**Rattus norvegicus Mtrex (Mtr4 exosome RNA helicase) [D4AE49]**

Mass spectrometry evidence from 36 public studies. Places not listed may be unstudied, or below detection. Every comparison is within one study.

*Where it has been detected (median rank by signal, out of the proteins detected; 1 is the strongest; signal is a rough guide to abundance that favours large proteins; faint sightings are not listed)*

- heart primordium: rank 670 of 7200 (1 study)
- primitive heart tube: rank 840 of 7100 (1 study)
- urine: rank 510 of 1900 (1 study)
- testis: rank 780 of 4400 (2 studies, 690 to 860)
- prostate: rank 760 of 3900 (1 study)
- liver: rank 890 of 3900 (4 studies, 690 to 1300)
- thymus: rank 890 of 3800 (1 study)
- PC12 cells: rank 890 of 3700 (2 studies, 770 to 1000)
- neurointermediate lobe of pituitary: rank 1300 of 7400 (2 studies, 1000 to 1600)
- astrocytes: rank 980 of 3700 (1 study)
- INS-1 cells: rank 1200 of 5000 (1 study)
- ovary: rank 920 of 2400 (1 study)
- INS-1E cells: rank 1500 of 6300 (2 studies, 1200 to 1800)
- RCS cells: rank 1200 of 3400 (1 study)
- bone marrow mesenchymal stromal cells: rank 1900 of 7300 (1 study)
- lung: rank 2000 of 7600 (2 studies, 1100 to 2900)
- skeletal muscle: rank 1500 of 3400 (1 study)
- heart: rank 2100 of 5700 (2 studies, 1100 to 3100)
- cardiomyocyte-neuron co-culture: rank 1400 of 2500 (1 study)
- kidney tubules: rank 2200 of 5900 (1 study)
- cultured neuronal cells: rank 2500 of 6300 (1 study)
- NR8383 cells: rank 2400 of 6000 (1 study)
- kidney: rank 2800 of 6500 (2 studies, 1300 to 4200)
- atrial cardiomyocytes: rank 2400 of 4400 (1 study)
- submandibular gland: rank 2700 of 4700 (1 study)
- cardiomyocytes: rank 2700 of 4000 (1 study)
- medial amygdala: rank 2900 of 4500 (1 study)
- cortical neurons: rank 3000 of 4700 (1 study)
- glomerulus: rank 3500 of 6200 (1 study)
- cerebellum molecular layer: rank 3500 of 5100 (1 study)
- spinal cord: rank 4700 of 7100 (1 study)

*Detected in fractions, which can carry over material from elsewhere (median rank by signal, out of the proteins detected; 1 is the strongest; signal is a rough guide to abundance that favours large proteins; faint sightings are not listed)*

- INS-1E cells, nucleus: rank 790 of 9300 (1 study)
- INS-1E cells, membranes: rank 1300 of 9300 (1 study)

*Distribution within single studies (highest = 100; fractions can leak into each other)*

- fractions of INS-1E cells: nucleus 100, membranes 35, whole 23, cytoplasm 10

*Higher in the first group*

- angiotumoroid (tumor cells plus microvascular fragments) vs tumor cell spheroid [angiotumoroids of primary rat breast tumor cells co-cultured with adipose-derived microvascular fragments in low-attachment culture vs spheroids of primary rat breast tumor cells grown in low-attachment culture]: 1.7-fold (n=4)

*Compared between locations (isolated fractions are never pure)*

- cytoplasm vs total lysate [Rattus norvegicus INS-1E cells]: 2.8-fold lower (n=3)
- nucleus vs total lysate [Rattus norvegicus INS-1E cells]: 4.1-fold higher (n=3)
- tubules vs glomeruli, after ex vivo perifusion [Rattus norvegicus]: 2.9-fold higher (n=3)
- testis vs kidney [Rattus norvegicus]: 1.5-fold higher (n=4)